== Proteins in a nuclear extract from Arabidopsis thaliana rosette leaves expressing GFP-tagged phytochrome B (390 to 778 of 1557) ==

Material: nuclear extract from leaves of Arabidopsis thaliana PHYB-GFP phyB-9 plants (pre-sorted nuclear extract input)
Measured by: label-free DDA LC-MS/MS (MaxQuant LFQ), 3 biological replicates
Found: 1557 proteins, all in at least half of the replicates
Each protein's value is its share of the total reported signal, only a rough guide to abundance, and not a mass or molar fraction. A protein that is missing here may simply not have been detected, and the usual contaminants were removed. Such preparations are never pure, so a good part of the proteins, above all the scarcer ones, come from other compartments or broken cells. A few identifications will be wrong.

rank	gene	protein_name	abundance (%)
390	RPS13	Small ribosomal subunit protein uS13c	0.033
391	RPL5	Large ribosomal subunit protein uL5c	0.032
392	PTAC2	Pentatricopeptide repeat-containing protein At1g74850, chloroplastic	0.032
393	TIF3A1	Eukaryotic translation initiation factor 3 subunit A	0.032
394	DEK3	DEK domain-containing chromatin-associated protein 3	0.032
395	rps11	Small ribosomal subunit protein uS11c	0.032
396	SKS4	At4g22010	0.032
397	RPT2A/RPT2B	26S proteasome regulatory subunit 4 homolog A	0.032
398	At1g78820	EP1-like glycoprotein 1	0.032
399	RRP5	rRNA biogenesis protein RRP5	0.032
400	TPT	Triose phosphate/phosphate translocator TPT, chloroplastic	0.031
401	RPS16C/RPS16B	Small ribosomal subunit protein uS9x	0.031
402	BIP1	Heat shock 70 kDa protein BIP1	0.031
403	MSJ1.26	DNA polymerase V family	0.031
404	At2g20490	H/ACA ribonucleoprotein complex subunit 3-like protein	0.031
405	PHS2	Alpha-glucan phosphorylase 2, cytosolic	0.031
406	PSBO1	Oxygen-evolving enhancer protein 1-1, chloroplastic	0.031
407	DHS2	Phospho-2-dehydro-3-deoxyheptonate aldolase 2, chloroplastic	0.031
408	VTE3	2-methyl-6-phytyl-1,4-hydroquinone methyltransferase, chloroplastic	0.031
409	STN8	Serine/threonine-protein kinase STN8, chloroplastic	0.03
410	LPR2	Multicopper oxidase LPR2	0.03
411	DJA5	AT4g39960/T5J17_130	0.03
412	ATJ3	Chaperone protein dnaJ 3	0.03
413	SEC31B	Protein transport protein SEC31 homolog B	0.03
414	DF1	Trihelix transcription factor DF1	0.03
415	SMD3B	Small nuclear ribonucleoprotein SmD3b	0.03
416	DBP	Remorin	0.03
417	PREP1	Presequence protease 1, chloroplastic/mitochondrial	0.03
418	GEBP	GLABROUS1 enhancer-binding protein	0.03
419	HDA15	Histone deacetylase 15	0.03
420	GSTF9	Glutathione S-transferase F9	0.029
421	CSP41A	Chloroplast stem-loop binding protein of 41 kDa a, chloroplastic	0.029
422	AAAS	Aladin	0.029
423	RPL7AB	Large ribosomal subunit protein eL8y	0.029
424	At1g15200	Protein-protein interaction regulator family protein	0.029
425	At5g63180	Probable pectate lyase 22	0.029
426	At3g07010	Probable pectate lyase 8	0.029
427	LFNR1	Ferredoxin--NADP reductase, leaf isozyme 1, chloroplastic	0.029
428	AHL14	AT-hook motif nuclear-localized protein 14	0.029
429	CPFTSY	Cell division protein FtsY homolog, chloroplastic	0.029
430	HIR2	Hypersensitive-induced response protein 2	0.029
431	WIT1	WPP domain-interacting tail-anchored protein 1	0.029
432	SYT1	Synaptotagmin-1	0.029
433	PTAC10	Protein PLASTID TRANSCRIPTIONALLY ACTIVE 10	0.029
434	RPS20A/RPS20B	Small ribosomal subunit protein uS10z/uS10x	0.028
435	PAP10	Purple acid phosphatase 10	0.028
436	CHLP	Geranylgeranyl diphosphate reductase, chloroplastic	0.028
437	SWI3C	SWI/SNF complex subunit SWI3C	0.028
438	GRF10	14-3-3-like protein GF14 epsilon	0.028
439	RPL23A	Large ribosomal subunit protein uL14x/uL14z/uL14y	0.028
440	RH11	DEAD-box ATP-dependent RNA helicase 11	0.028
441	SEOA	Protein SIEVE ELEMENT OCCLUSION A	0.028
442	RPS26C/RPS26A/RPS26B	Small ribosomal subunit protein eS26x	0.028
443	At3g13670	Casein kinase-like protein	0.028
444	WIP3	WPP domain-interacting protein 3	0.027
445	FLOT1	Flotillin-like protein 1	0.027
446	At5g28040	Probable transcription factor At5g28040	0.027
447	At1g50920	Nucleolar GTP-binding protein 1	0.027
448	emb2444	Putative spliceosome-associated protein	0.027
449	AAC2/AAC3	ADP,ATP carrier protein 2, mitochondrial	0.027
450	OST48	Dolichyl-diphosphooligosaccharide--protein glycosyltransferase 48 kDa subunit	0.027
451	At2g44640	Expressed protein	0.027
452	TIF3B1	Eukaryotic translation initiation factor 3 subunit B	0.026
453	ATO	Splicing factor SF3a60 homolog	0.026
454	KCR1	Very-long-chain 3-oxoacyl-CoA reductase 1	0.026
455	RLT1	Homeobox-DDT domain protein RLT1	0.026
456	STA1	Protein STABILIZED1	0.026
457	At1g14650	Probable splicing factor 3A subunit 1	0.026
458	SDF2	Stromal cell-derived factor 2-like protein	0.026
459	VIR	Protein virilizer homolog	0.026
460	ESP3	Pre-mRNA-splicing factor ATP-dependent RNA helicase DEAH1	0.026
461	AL4/AL5	PHD finger protein ALFIN-LIKE 4	0.026
462	TZP	Zinc knuckle (CCHC-type) family protein	0.026
463	JMJ24	E3 ubiquitin-protein ligase JMJ24	0.026
464	PTAC12	Protein PLASTID TRANSCRIPTIONALLY ACTIVE 12, chloroplastic	0.026
465	ALY2	THO complex subunit 4B	0.026
466	At1g29660	GDSL esterase/lipase At1g29660	0.026
467	At4g04940	Putative WD-repeat membrane protein	0.026
468	RPL9	Large ribosomal subunit protein bL9c	0.026
469	AIM1	Peroxisomal fatty acid beta-oxidation multifunctional protein AIM1	0.026
470	RPL4D	Large ribosomal subunit protein uL4y	0.026
471	At1g03230	Eukaryotic aspartyl protease family protein	0.026
472	RPL8C	Large ribosomal subunit protein uL2x	0.025
473	PSAD2/psaD1	Photosystem I reaction center subunit II-2, chloroplastic	0.025
474	GRF3	14-3-3-like protein GF14 psi	0.025
475	At1g52360	Coatomer subunit beta'-2	0.025
476	RAN1/RAN3/RAN2	GTP-binding nuclear protein Ran-1	0.025
477	TIF3F1	Eukaryotic translation initiation factor 3 subunit F	0.025
478	SKS6	SKU5-similar 6	0.025
479	At3g02880	Probable inactive receptor kinase At3g02880	0.025
480	RPL1	Large ribosomal subunit protein uL1c	0.025
481	NUP35	Nuclear pore complex protein NUP35	0.025
482	PTAC3	Plastid transcriptionally active 3	0.025
483	P5CSA	Delta-1-pyrroline-5-carboxylate synthase A	0.025
484	NUP54	Nuclear pore complex protein NUP54	0.025
485	PETs	Polyprotein of EF-Ts, chloroplastic	0.025
486	RPSaA	Small ribosomal subunit protein uS2z	0.025
487	APG	GDSL esterase/lipase APG	0.025
488	At1g05910	ATPase family AAA domain-containing protein At1g05910	0.025
489	APX3	L-ascorbate peroxidase 3	0.025
490	SCPL25	Serine carboxypeptidase-like 25	0.025
491	RPL6	Large ribosomal subunit protein uL6c	0.024
492	RPL22C	Large ribosomal subunit protein eL22y	0.024
493	SR34	Serine/arginine-rich-splicing factor SR34	0.024
494	NUGWD1	At5g11240	0.024
495	petC	Cytochrome b6-f complex iron-sulfur subunit, chloroplastic	0.024
496	SSRP1	FACT complex subunit SSRP1	0.024
497	HDT1	Histone deacetylase HDT1	0.024
498	VIP3	WD repeat-containing protein VIP3	0.024
499	VIP6	Protein CTR9 homolog	0.024
500	RPL10AB	Large ribosomal subunit protein uL1y	0.024
501	CHR4	Protein CHROMATIN REMODELING 4	0.024
502	RLM3	Disease resistance protein RLM3	0.024
503	rps15	Small ribosomal subunit protein uS15c	0.024
504	At1g73240	Nucleoporin protein Ndc1-Nup protein	0.024
505	EXO	Protein EXORDIUM	0.023
506	STP1	Sugar transport protein 1	0.023
507	RH51	DEAD-box ATP-dependent RNA helicase 51	0.023
508	PLC2	Phosphoinositide phospholipase C 2	0.023
509	At4g24350	Phosphorylase superfamily protein	0.023
510	SMD1B	Small nuclear ribonucleoprotein SmD1b	0.023
511	GLE1	mRNA export factor GLE1	0.023
512	TIF3C1	Eukaryotic translation initiation factor 3 subunit C	0.023
513	SWI3B	SWI/SNF complex subunit SWI3B	0.023
514	At3g61260	Uncharacterized protein At3g61260	0.023
515	atpF	ATP synthase subunit b, chloroplastic	0.023
516	ATPD	ATP synthase subunit delta, chloroplastic	0.023
517	At2g44730	Alcohol dehydrogenase transcription factor Myb/SANT-like family protein	0.023
518	RPL14B	Large ribosomal subunit protein eL14y	0.023
519	At1g10490	RNA cytidine acetyltransferase 1	0.023
520	AMY3	Alpha-amylase 3, chloroplastic	0.022
521	RPS2B/RPS2A	Small ribosomal subunit protein uS5y/uS5u/uS5v	0.022
522	GRF2	14-3-3-like protein GF14 omega	0.022
523	NUP214	Nuclear pore complex protein NUP214	0.022
524	NUP93B	Nuclear pore complex protein NUP93B	0.022
525	STR4	Rhodanese-like domain-containing protein 4, chloroplastic	0.022
526	FTSZ2-1	Cell division protein FtsZ homolog 2-1, chloroplastic	0.022
527	PLDALPHA1	Phospholipase D alpha 1	0.022
528	RPE	Ribulose-5-phosphate-3-epimerase, chloroplastic	0.022
529	UCH1	Ubiquitin carboxyl-terminal hydrolase	0.022
530	INO80	Chromatin-remodeling ATPase INO80	0.022
531	At3g22520	Spindle assembly abnormal protein	0.022
532	GSTF7	Glutathione S-transferase F7	0.022
533	STKL1	Transcription factor STKL1	0.022
534	THO5B	THO complex subunit 5B	0.022
535	RPP2B	Large ribosomal subunit protein P2y	0.022
536	WDR12	Ribosome biogenesis protein WDR12 homolog	0.022
537	At5g05010	Coatomer subunit delta	0.022
538	EIF6-2	Eukaryotic translation initiation factor 6-2	0.022
539	At3g05070	At3g05070	0.022
540	CITRX	Thioredoxin-like protein CITRX, chloroplastic	0.022
541	THO1	THO complex subunit 1	0.022
542	At1g17220	Translation initiation factor IF-2, chloroplastic	0.022
543	At5g19370	Rhodanese-like/PpiC domain-containing protein 12, chloroplastic	0.022
544	TIC100	Protein TIC 100	0.022
545	At5g08180	H/ACA ribonucleoprotein complex subunit 2-like protein	0.022
546	At1g21580	Uncharacterized protein At1g21580	0.022
547	rpoA	DNA-directed RNA polymerase subunit alpha	0.022
548	CIP1	COP1-interactive protein 1	0.022
549	VHA-E1/VHA-E3	V-type proton ATPase subunit E1	0.022
550	At1g30630	Coatomer subunit epsilon-1	0.022
551	At3g19120	AT3g19120/MVI11_3	0.021
552	RPI3	Probable ribose-5-phosphate isomerase 3, chloroplastic	0.021
553	accD	Acetyl-coenzyme A carboxylase carboxyl transferase subunit beta, chloroplastic	0.021
554	CLMP1	Protein CLMP1	0.021
555	HMGB10	High mobility group B protein 10	0.021
556	MED13	Mediator of RNA polymerase II transcription subunit 13	0.021
557	RPL10A	Large ribosomal subunit protein uL16z	0.021
558	At2g28720	Histone H2B.3	0.021
559	CYP63	Peptidyl-prolyl cis-trans isomerase CYP63	0.021
560	ALY1	THO complex subunit 4A	0.021
561	ABC1K8	Protein ACTIVITY OF BC1 COMPLEX KINASE 8, chloroplastic	0.021
562	VDAC3	Mitochondrial outer membrane protein porin 3	0.021
563	SPT6	Transcription elongation factor SPT6 homolog	0.021
564	RSZ22	Serine/arginine-rich splicing factor RSZ22	0.021
565	CICDH	Cytosolic isocitrate dehydrogenase [NADP]	0.021
566	RPL19A/RPL19C	Large ribosomal subunit protein eL19x	0.021
567	PORB/PORA	Protochlorophyllide reductase B, chloroplastic	0.021
568	LHCB3	Chlorophyll a-b binding protein 3, chloroplastic	0.021
569	At2g19940	Probable N-acetyl-gamma-glutamyl-phosphate reductase, chloroplastic	0.021
570	At1g07970	Cytochrome B561, amino-terminal protein	0.021
571	METK3	S-adenosylmethionine synthase 3	0.021
572	At1g56050	Obg-like ATPase 1	0.021
573	RPT4B/RPT4A	26S proteasome regulatory subunit S10B homolog B	0.021
574	SBT1.6	Subtilisin-like protease SBT1.6	0.02
575	EXPA8	Expansin-A8	0.02
576	NUP58	Nuclear pore complex protein NUP58	0.02
577	NOP5-1	Probable nucleolar protein 5-1	0.02
578	MSF3.12	Small nuclear ribonucleoprotein E	0.02
579	RPL24B/RPL24A	Large ribosomal subunit protein eL24y	0.02
580	RPL21E/RPL21A	Large ribosomal subunit protein eL21x/eL21w	0.02
581	At1g02150	Pentatricopeptide repeat-containing protein At1g02150	0.02
582	At3g54760	Dentin sialophosphoprotein-like protein	0.02
583	PSBP1	Oxygen-evolving enhancer protein 2-1, chloroplastic	0.02
584	MFC16.18	Small nuclear ribonucleoprotein-associated protein	0.02
585	RBCS-1B	Ribulose bisphosphate carboxylase small subunit 1B, chloroplastic	0.02
586	PRXIIE	Peroxiredoxin-2E, chloroplastic	0.02
587	FHA2	FHA domain-containing protein FHA2	0.02
588	HSP70-3	Heat shock 70 kDa protein 3	0.02
589	TGH	G patch domain-containing protein TGH	0.02
590	MED12	Mediator of RNA polymerase II transcription subunit 12	0.02
591	At2g45180	At2g45180	0.02
592	LFR	Armadillo repeat-containing protein LFR	0.02
593	TOC33	Translocase of chloroplast 33, chloroplastic	0.02
594	At4g18465	Probable pre-mRNA-splicing factor ATP-dependent RNA helicase DEAH9	0.02
595	SCPL24	Serine carboxypeptidase 24	0.02
596	AHA2	ATPase 2, plasma membrane-type	0.02
597	HPR	Glycerate dehydrogenase HPR, peroxisomal	0.02
598	PIP1-5	Probable aquaporin PIP1-5	0.02
599	ERDJ3B	DnaJ protein ERDJ3B	0.02
600	CHLM	Magnesium protoporphyrin IX methyltransferase, chloroplastic	0.019
601	LHCB4.3	Chlorophyll a-b binding protein CP29.3, chloroplastic	0.019
602	RZ1C	Glycine-rich RNA-binding protein RZ1C	0.019
603	HSP90-7	Endoplasmin homolog	0.019
604	TIC56	Protein TIC 56, chloroplastic	0.019
605	SAM1	S-adenosylmethionine synthase 1	0.019
606	PHYE	Phytochrome E	0.019
607	PDX11	Pyridoxal 5'-phosphate synthase subunit PDX1.1	0.019
608	KPNB1	Importin subunit beta-1	0.019
609	TIF3E1	Eukaryotic translation initiation factor 3 subunit E	0.019
610	SEC13A	Protein transport protein SEC13 homolog A	0.019
611	At2g18900	Transducin/WD40 repeat-like superfamily protein	0.019
612	CFBP1	Fructose-1,6-bisphosphatase 1, chloroplastic	0.019
613	CRD1	Magnesium-protoporphyrin IX monomethyl ester [oxidative] cyclase, chloroplastic	0.019
614	TOC34	Translocase of chloroplast 34, chloroplastic	0.019
615	At2g04865	Protein MAIN-LIKE 2	0.019
616	MED14	Mediator of RNA polymerase II transcription subunit 14	0.019
617	WAK1	Wall-associated receptor kinase 1	0.019
618	BAS1	2-Cys peroxiredoxin BAS1, chloroplastic	0.019
619	RPT1A	26S proteasome regulatory subunit 7 homolog A	0.019
620	CFIS2	Pre-mRNA cleavage factor Im 25 kDa subunit 2	0.019
621	At2g23930	Probable small nuclear ribonucleoprotein G	0.019
622	PES	Pescadillo homolog	0.019
623	At4g21660	At4g21660	0.018
624	ENHANCED	HEAT repeat-containing protein	0.018
625	THO7B	THO complex subunit 7B	0.018
626	F15H11.2	AT1G70770 protein	0.018
627	PHB3	Prohibitin-3, mitochondrial	0.018
628	RPL13AB	Large ribosomal subunit protein uL13y	0.018
629	RPL17A/RPL17B	Large ribosomal subunit protein uL22z	0.018
630	RPL23AB/RPL23AA	Large ribosomal subunit protein uL23y	0.018
631	PTAC17	At1g80480	0.018
632	FLN1	Fructokinase-like 1, chloroplastic	0.018
633	GRF8	14-3-3-like protein G-BOX factor 14 kappa	0.018
634	At1g33590	Leucine-rich repeat (LRR) family protein	0.018
635	PMDH2	Malate dehydrogenase 2, peroxisomal	0.018
636	CPSF73-I	Cleavage and polyadenylation specificity factor subunit 3-I	0.018
637	FSD2	Superoxide dismutase [Fe] 2, chloroplastic	0.018
638	FMT	Clustered mitochondria protein	0.017
639	SHL	Chromatin remodeling protein SHL	0.017
640	OEP80	Outer envelope protein 80, chloroplastic	0.017
641	RPL7A	Large ribosomal subunit protein uL30z	0.017
642	ILA	Protein ILITYHIA	0.017
643	At1g53240/At3g15020	Malate dehydrogenase 1, mitochondrial	0.017
644	NADP-ME2	NADP-dependent malic enzyme 2	0.017
645	At5g10160	(3R)-hydroxymyristoyl-[acyl-carrier-protein] dehydratase	0.017
646	RPL13AA	Large ribosomal subunit protein uL13z	0.017
647	ASIL2	Trihelix transcription factor ASIL2	0.017
648	RPL27AB	Large ribosomal subunit protein uL15y	0.017
649	LFNR2	Ferredoxin--NADP reductase, leaf isozyme 2, chloroplastic	0.017
650	RPT6A	26S proteasome regulatory subunit 8 homolog A	0.017
651	CHUP1	Protein CHUP1, chloroplastic	0.017
652	ALY3	THO complex subunit 4C	0.017
653	VDAC1	Mitochondrial outer membrane protein porin 1	0.017
654	WIP1	WPP domain-interacting protein 1	0.017
655	PIP1-1	Aquaporin PIP1-1	0.017
656	THO3	THO complex subunit 3	0.017
657	OST1A	Dolichyl-diphosphooligosaccharide--protein glycosyltransferase subunit 1A	0.017
658	ISE2	DExH-box ATP-dependent RNA helicase DExH15 chloroplastic	0.017
659	TUBB5	Tubulin beta-5 chain	0.017
660	BIG5	Brefeldin A-inhibited guanine nucleotide-exchange protein 5	0.017
661	THFS	Formate--tetrahydrofolate ligase	0.017
662	CML12	Calmodulin-like protein 12	0.016
663	At5g23400	Disease resistance protein-like	0.016
664	PPC2	Phosphoenolpyruvate carboxylase 2	0.016
665	NDK1	Nucleoside diphosphate kinase 1	0.016
666	HOS15	WD40 repeat-containing protein HOS15	0.016
667	RD21A	Cysteine proteinase RD21A	0.016
668	ESM1	GDSL esterase/lipase ESM1	0.016
669	SYN4	Sister chromatid cohesion 1 protein 4	0.016
670	At4g12830	AT4g12830/T20K18_180	0.016
671	At4g38760	Nucleoporin (DUF3414)	0.016
672	NIT1	Nitrilase 1	0.016
673	At1g04680	Probable pectate lyase 1	0.016
674	SPP2	Probable sucrose-phosphatase 2	0.016
675	At2g02160	Zinc finger CCCH domain-containing protein 17	0.016
676	RPS25E/RPS25A	Small ribosomal subunit protein eS25w	0.016
677	SPS1	Sucrose-phosphate synthase 1	0.016
678	At1g32220	Uncharacterized protein At1g32220, chloroplastic	0.016
679	PPD6	PsbP domain-containing protein 6, chloroplastic	0.016
680	ASY2	Meiosis-specific protein ASY2	0.016
681	CLB	Calcium-dependent lipid-binding protein	0.016
682	PPI1	Proton pump-interactor 1	0.016
683	PIP1.4	Probable aquaporin PIP1-4	0.016
684	SAC3B	SAC3 family protein B	0.016
685	T32M21_200	AT5g04600/T32M21_200	0.016
686	BOP1	Ribosome biogenesis protein BOP1 homolog	0.016
687	MCO15.16	At5g55210	0.016
688	DRP2A	Dynamin-2A	0.016
689	RBG7	Glycine-rich RNA-binding protein 7	0.016
690	AL7	PHD finger protein ALFIN-LIKE 7	0.016
691	HHL1	Protein HHL1, chloroplastic	0.016
692	SEC6	Exocyst complex component SEC6	0.016
693	P5CSB	Delta-1-pyrroline-5-carboxylate synthase B	0.015
694	At3g21540	Transducin family protein / WD-40 repeat family protein	0.015
695	PCN	WD repeat-containing protein PCN	0.015
696	GRXS16	Bifunctional monothiol glutaredoxin-S16, chloroplastic	0.015
697	UPL3	E3 ubiquitin-protein ligase UPL3	0.015
698	PGRL1A	PGR5-like protein 1A, chloroplastic	0.015
699	At1g32730	Electron carrier/iron ion-binding protein	0.015
700	F26K9_270	Small nuclear ribonucleoprotein Sm D2	0.015
701	GLN1-2	Glutamine synthetase cytosolic isozyme 1-2	0.015
702	At4g30220	Probable small nuclear ribonucleoprotein F	0.015
703	OEP64	Outer envelope protein 64, chloroplastic	0.015
704	HEN2	DExH-box ATP-dependent RNA helicase DExH10	0.015
705	CDC48A/CDC48E/CDC48D	Cell division control protein 48 homolog A	0.015
706	NRPB11	DNA-directed RNA polymerases II, IV and V subunit 11	0.015
707	MXC17.8	AT5g24690/MXC17_8	0.015
708	PDIL2-3	Protein disulfide-isomerase 2-3	0.015
709	RER4	Protein RETICULATA-RELATED 4, chloroplastic	0.015
710	At3g55800	Sedoheptulose-1,7-bisphosphatase, chloroplastic	0.015
711	DRP1C	Phragmoplastin DRP1C	0.015
712	VCS	Enhancer of mRNA-decapping protein 4	0.015
713	SEC8	Exocyst complex component SEC8	0.015
714	MRF3	MA3 DOMAIN-CONTAINING TRANSLATION REGULATORY FACTOR 3	0.015
715	RPL17	Large ribosomal subunit protein bL17c	0.015
716	TIC	Protein TIME FOR COFFEE	0.015
717	RPS16A	Small ribosomal subunit protein uS9z	0.015
718	WHY3	Single-stranded DNA-binding protein WHY3, chloroplastic	0.015
719	At5g02940	Putative ion channel POLLUX-like 1	0.015
720	CAMTA3	Calmodulin-binding transcription activator 3	0.014
721	GAD2	Glutamate decarboxylase 2	0.014
722	LRR-RLK	Probable leucine-rich repeat receptor-like serine/threonine-protein kinase At3g14840	0.014
723	At3g60930	Uncharacterized protein At3g60930, chloroplastic	0.014
724	F21O3.3	Glucan endo-1,3-beta-D-glucosidase	0.014
725	GYRBC	DNA gyrase subunit B, chloroplastic	0.014
726	RPL36C	Large ribosomal subunit protein eL36x	0.014
727	LPD1	Dihydrolipoyl dehydrogenase 1, mitochondrial	0.014
728	RPL30C/RPL30A	Large ribosomal subunit protein eL30x	0.014
729	OEP24B	Outer envelope pore protein 24B, chloroplastic	0.014
730	GET3B	ATPase GET3B	0.014
731	At5g42100	Glucan endo-1,3-beta-glucosidase 10	0.014
732	RPS15AA/RPS15AD	Small ribosomal subunit protein uS8z/uS8w	0.014
733	rps14	Small ribosomal subunit protein uS14c	0.014
734	Y14	RNA-binding protein Y14	0.014
735	VHA-C	V-type proton ATPase subunit C	0.014
736	At3g24490	Alcohol dehydrogenase transcription factor Myb/SANT-like family protein	0.014
737	At1g06720	p-loop containing nucleoside triphosphate hydrolases superfamily protein	0.014
738	RPS13B	Small ribosomal subunit protein uS15y	0.014
739	T20N10_10	Ribosomal protein L1p/L10e family	0.014
740	At2g37990	Ribosome biogenesis regulatory protein homolog	0.014
741	RH35	DEAD-box ATP-dependent RNA helicase 35	0.014
742	CDKC-1/CDKC-2	Cyclin-dependent kinase C-1	0.014
743	MSI5	WD-40 repeat-containing protein MSI5	0.014
744	SOBIR1	Leucine-rich repeat receptor-like serine/threonine/tyrosine-protein kinase SOBIR1	0.014
745	TPR4	Tetratricopeptide repeat (TPR)-like superfamily protein	0.014
746	FTSH5	ATP-dependent zinc metalloprotease FTSH 5, chloroplastic	0.014
747	ENODL2	Early nodulin-like protein 2	0.014
748	CBP1	At2g28790	0.014
749	RPS17C/RPS17B/RPS17D/…	Small ribosomal subunit protein eS17x	0.014
750	RPL29	Large ribosomal subunit protein uL29c	0.014
751	VHA-a3	V-type proton ATPase subunit a3	0.014
752	OEP37	Outer envelope pore protein 37, chloroplastic	0.014
753	RPS15A/RPS15D	Small ribosomal subunit protein uS19u	0.014
754	CENH3	Histone H3-like centromeric protein CENH3	0.013
755	ARP9	Actin-related protein 9	0.013
756	FRS12/FRS7	Protein FAR1-RELATED SEQUENCE 12	0.013
757	U2AF35A/U2AF35B	Splicing factor U2af small subunit A	0.013
758	NAA15	N-terminal acetyltransferase A complex auxiliary subunit NAA15	0.013
759	SBT1.3	Subtilisin-like protease SBT1.3	0.013
760	CYP95	Peptidyl-prolyl cis-trans isomerase CYP95	0.013
761	At1g52510	Alpha/beta-Hydrolases superfamily protein	0.013
762	At5g25754	Eukaryotic translation initiation factor 3 subunit L	0.013
763	VIP2	Protein PAF1 homolog	0.013
764	SNL3	Paired amphipathic helix protein Sin3-like 3	0.013
765	GRF9	14-3-3-like protein GF14 mu	0.013
766	PATL2	Patellin-2	0.013
767	EXPA11	Expansin-A11	0.013
768	CPSF160	Cleavage and polyadenylation specificity factor subunit 1	0.013
769	HEMC	Porphobilinogen deaminase, chloroplastic	0.013
770	SWA1	Protein SLOW WALKER 1	0.013
771	RHON1	Rho-N domain-containing protein 1, chloroplastic	0.013
772	REF6	Lysine-specific demethylase REF6	0.013
773	At4g14342/At3g23325	Uncharacterized protein At4g14342	0.013
774	IMPA1	Importin subunit alpha-1	0.013
775	AED3	Aspartyl protease AED3	0.013
776	MDAR1	Monodehydroascorbate reductase 1, peroxisomal	0.013
777	RPL10	Large ribosomal subunit protein uL10c	0.013
778	ATPC	ATP synthase subunit gamma, mitochondrial	0.013